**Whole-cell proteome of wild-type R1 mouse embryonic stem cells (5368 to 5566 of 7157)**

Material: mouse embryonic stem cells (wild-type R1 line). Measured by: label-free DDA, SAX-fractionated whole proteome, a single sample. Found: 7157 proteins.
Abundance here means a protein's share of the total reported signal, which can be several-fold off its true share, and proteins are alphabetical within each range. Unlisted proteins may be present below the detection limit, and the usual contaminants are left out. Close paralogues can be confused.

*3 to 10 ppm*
Disintegrin and metalloproteinase domain-containing protein 10 (Adam10); Disintegrin and metalloproteinase domain-containing protein 23 (Adam23); 1-acyl-sn-glycerol-3-phosphate acyltransferase gamma (Agpat3); Allograft inflammatory factor 1-like (Aif1l); RAC-alpha serine/threonine-protein kinase (Akt1); Dol-P-Man:Man(5)GlcNAc(2)-PP-Dol alpha-1,3-mannosyltransferase (Alg3); DCC-interacting protein 13-beta (Appl2); Asparagine synthetase domain-containing protein 1 (Asnsd1); Polyamine-transporting ATPase 13A3 (Atp13a3); Copper-transporting ATPase 1 (Atp7a); Aurora kinase C (Aurkc); BAG family molecular chaperone regulator 2 (Bag2).
B-cell lymphoma/leukemia 10 (Bcl10); B-cell CLL/lymphoma 7 protein family member C (Bcl7c); Bridge-like lipid transfer protein family member 1 (Bltp1); BCL2/adenovirus E1B 19 kDa protein-interacting protein 2 (Bnip2); BLOC-1-related complex subunit 5 (Borcs5); Calcineurin-binding protein cabin-1 (Cabin1); CaM kinase-like vesicle-associated protein (Camkv); Calpain-7 (Capn7); Caspase recruitment domain-containing protein 14 (Card14); Protein CASC3 (Casc3); Caspase-6 (Casp6); Coiled-coil domain-containing protein 112 (Ccdc112).
Cyclin-Y (Ccny); Centriolar coiled-coil protein of 110 kDa (Ccp110); Cell division cycle-associated 7-like protein (Cdca7l); Cyclin-dependent kinase 8 (Cdk8/Cdk19); Protein CEBPZOS (Cebpzos); Centromere protein I (Cenpi); Centromere protein P (Cenpp); Centromere protein S (Cenps); Centrosomal protein of 72 kDa (Cep72); Lipid scramblase CLPTM1L (Clptm1l); Metal transporter CNNM3 (Cnnm3); Coronin-1A (Coro1a).
Ketimine reductase mu-crystallin (Crym); CTTNBP2 N-terminal-like protein (Cttnbp2nl); Pre-mRNA-splicing factor CWC25 homolog (Cwc25); DDB1- and CUL4-associated factor 12 (Dcaf12); Diacylglycerol kinase epsilon (Dgke); Diacylglycerol kinase zeta (Dgkz); DmX-like protein 2 (Dmxl2); Zinc finger protein neuro-d4 (Dpf1); Diphthine methyltransferase (Dph7); RNA/RNP complex-1-interacting phosphatase (Dusp11); Transcription factor E2F8 (E2f8); eIF-2-alpha kinase GCN2 (Eif2ak4).
ELMO domain-containing protein 2 (Elmod2); Protein EOLA1 (Eola1); Band 4.1-like protein 4A (Epb41l4a); Epidermal growth factor receptor kinase substrate 8-like protein 2 (Eps8l2); FAT atypical cadherin 1 (Fat1); Protein fem-1 homolog B (Fem1b); Filamin-C (Flnc); Formin-like protein 3 (Fmnl3); Forkhead box protein O1 (Foxo1); Gamma-aminobutyric acid receptor-associated protein-like 1 (Gabarapl1); Gap junction beta-3 protein (Gjb3); Glutaredoxin-2, mitochondrial (Glrx2).
Glycosyltransferase 1 domain-containing protein 1 (Glt1d1); Uncharacterized protein C8orf76 homolog (Gm29394); Golgi-associated PDZ and coiled-coil motif-containing protein (Gopc); Glycerophosphocholine phosphodiesterase GPCPD1 (Gpcpd1); Gephyrin (Gphn); Eukaryotic peptide chain release factor GTP-binding subunit ERF3B (Gspt2); Glutathione S-transferase theta-3 (Gstt3); General transcription factor II-I repeat domain-containing protein 1 (Gtf2ird1); 5-taurinomethyluridine-[tRNA] synthase subunit GTPB3, mitochondrial (Gtpbp3); GTP-binding protein 8 (Gtpbp8); Translation factor Guf1, mitochondrial (Guf1); Intraflagellar transport protein 22 homolog (Ift22).
Intraflagellar transport protein 74 homolog (Ift74); Immunoglobulin superfamily member 3 (Igsf3); KAT8 regulatory NSL complex subunit 1 (Kansl1); ER lumen protein-retaining receptor 1 (Kdelr1); Kinesin-like protein KIF13A (Kif13a); Kinesin-like protein KIF3B (Kif3b); Kinesin-like protein (Kifc3); Kelch domain-containing protein 2 (Klhdc2); KICSTOR complex protein kaptin (Kptn); Keratin, type I cytoskeletal 18 (Krt18); Laminin subunit beta-2 (Lamb2); La ribonucleoprotein 1B (Larp1b).
Lysosomal acid lipase/cholesteryl ester hydrolase (Lipa); Leucine-rich repeat and calponin homology domain-containing protein 1 (Lrch1); Mannosyl-oligosaccharide 1,2-alpha-mannosidase IB (Man1a2); MAP kinase-activated protein kinase 2 (Mapkapk2); Chromatin modification-related protein MEAF6 (Meaf6); Myocyte-specific enhancer factor 2D (Mef2d); Methyltransferase like 27 (Mettl27); Mid1-interacting protein 1 (Mid1ip1); Protein AF1q (Mllt11); Malonyl-CoA decarboxylase, mitochondrial (Mlycd); Microtubule-associated tumor suppressor 1 homolog (Mtus1); Myeloid differentiation primary response protein MyD88 (Myd88).
N-alpha-acetyltransferase 38, NatC auxiliary subunit (Naa38); Nuclear prelamin A recognition factor (Narf); Protein NATD1 (Natd1); Neuron navigator 2 (Nav2); Nuclear receptor coactivator 4 (Ncoa4); Nuclear receptor coactivator 6 (Ncoa6); Complex I intermediate-associated protein 30, mitochondrial (Ndufaf1); NADH dehydrogenase [ubiquinone] 1 beta subcomplex subunit 3 (Ndufb3); Neuralized-like protein 4 (Neurl4); NHS-like protein 3 (Nhsl3); Protein NPAT (Npat); Nuclear receptor-binding factor 2 (Nrbf2).
5'-nucleotidase domain-containing protein 3 (Nt5dc3); Protein N-terminal asparagine amidohydrolase (Ntan1); NAD-capped RNA hydrolase NUDT12 (Nudt12); Nucleoporin NUP42 (Nup42); NTF2-related export protein 2 (Nxt2); Ubiquitin thioesterase OTUB2 (Otub2); ATPase PAAT (Paat); Programmed cell death protein 7 (Pdcd7); Platelet endothelial cell adhesion molecule (Pecam1); Paternally-expressed gene 3 protein (Peg3); Peroxisomal membrane protein 11B (Pex11b); 6-phosphofructo-2-kinase/fructose-2,6-bisphosphatase 2 (Pfkfb2).
Phosphoglycerate mutase 2 (Pgam2); PRKCA-binding protein (Pick1); Phosphatidylinositol 3-kinase regulatory subunit alpha (Pik3r1); Phosphatidylinositol 5-phosphate 4-kinase type-2 alpha (Pip4k2a); Homeobox protein PKNOX1 (Pknox1); Mismatch repair endonuclease PMS2 (Pms2); DNA-directed RNA polymerase II subunit GRINL1A (Polr2m); Protection of telomeres protein 1 (Pot1b); Peripherin (Prph); N-acetyltaurine hydrolase (Pter); Prostacyclin synthase (Ptgis); UPF0461 protein C5orf24 homolog (Q80X32).
R3hdm1 protein (R3hdm1); Ras-related protein Rab-12 (Rab12); Ras-related protein Rab-22A (Rab22a); RAD51-associated protein 1 (Rad51ap1); Rap guanine nucleotide exchange factor (GEF) 6 (Rapgef6); RanBP-type and C3HC4-type zinc finger-containing protein 1 (Rbck1); Putative RNA-binding protein 15B (Rbm15b); RNA-binding motif protein, X-linked 2 (Rbmx2); Reticulophagy regulator 3 (Retreg3); DNA-binding protein RFX2 (Rfx2); Inactive rhomboid protein 2 (Rhbdf2); E3 ubiquitin-protein ligase RNF10 (Rnf10).
Reactive oxygen species modulator 1 (Romo1); Ribosomal protein S6 kinase beta-2 (Rps6kb2); Serine/Arginine-related protein 53 (Rsrc1); RUN and FYVE domain-containing protein 1 (Rufy1); Protein-associating with the carboxyl-terminal domain of ezrin (Scyl3); Sentrin-specific protease 8 (Senp8); SH3 domain-containing protein 19 (Sh3d19); Solute carrier family 35 member E1 (Slc35e1); Sodium-coupled neutral amino acid symporter 2 (Slc38a2); Y+L amino acid transporter 2 (Slc7a6); Structural maintenance of chromosomes protein 1B (Smc1b); Smad nuclear-interacting protein 1 (Snip1).
Msx2-interacting protein (Spen); Sphingosine kinase 2 (Sphk2); SURP and G-patch domain-containing protein 2 (Sugp2); Supervillin (Svil); SUZ RNA-binding domain-containing (Szrd1); Transcriptional adapter 2-alpha (Tada2a); Transcription initiation factor TFIID subunit 8 (Taf8); TBC1 domain family member 31 (Tbc1d31); Transcription factor E2-alpha (Tcf3); Alpha-globin transcription factor CP2 (Tfcp2); TCF3 fusion partner homolog (Tfpt); Mitochondrial import inner membrane translocase subunit Tim10 B (Timm10b).
Mitochondrial import inner membrane translocase subunit Tim22 (Timm22); Transmembrane emp24 domain-containing protein 5 (Tmed5); Transmembrane protein 230 (Tmem230); Cell cycle control protein 50A (Tmem30a); Thymosin beta (Tmsb15b2); Tumor necrosis factor receptor superfamily member 10B (Tnfrsf10b); Trafficking protein particle complex subunit 9 (Trappc9); Tripartite motif-containing protein 2 (Trim2); Mitochondrial tRNA-specific 2-thiouridylase 1 (Trmu); Tumor protein p53-inducible protein 11 (Trp53i11); Transient receptor potential cation channel subfamily M member 7 (Trpm7); Hamartin (Tsc1).
Tetratricopeptide repeat protein 7B (Ttc7b); Golgi apparatus membrane protein TVP23 homolog B (Tvp23b); Ubiquitin domain-containing protein 2 (Ubtd2); Ubiquinol-cytochrome c reductase complex assembly factor 2 (Uqcc2); Ubiquitin carboxyl-terminal hydrolase 3 (Usp3); Ubiquitin carboxyl-terminal hydrolase 45 (Usp45); Vascular endothelial zinc finger 1 (Vezf1); von Willebrand factor A domain-containing protein 8 (Vwa8); GATOR2 complex protein WDR24 (Wdr24); Protein yippee-like 5 (Ypel5); rRNA N(6)-adenosine-methyltransferase ZCCHC4 (Zcchc4); C2H2-type domain-containing protein (Zfp462).
Zinc finger protein 512B (Zfp512b); Uncharacterized protein (Zfp871); Zinc finger MYND domain-containing protein 19 (Zmynd19); Zinc finger protein 185 (Znf185); Zinc finger protein 296 (Znf296); Zinc finger and SCAN domain-containing protein 21 (Zscan21); Zinc finger SWIM domain-containing protein 8 (Zswim8).